== Uncharacterized protein, isoform C (CG17467), Drosophila melanogaster ==

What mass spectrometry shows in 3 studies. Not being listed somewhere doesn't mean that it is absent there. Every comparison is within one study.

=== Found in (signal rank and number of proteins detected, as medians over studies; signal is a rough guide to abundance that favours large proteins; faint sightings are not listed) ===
* flight muscle; rank 580 of 2200 (1 study)
* prepupa; rank 4000 of 6900 (1 study)
* testis; rank 3700 of 5700 (1 study)

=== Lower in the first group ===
* Lsp2 knockdown vs control — Drosophila melanogaster prepupae — 1.7-fold (n=6)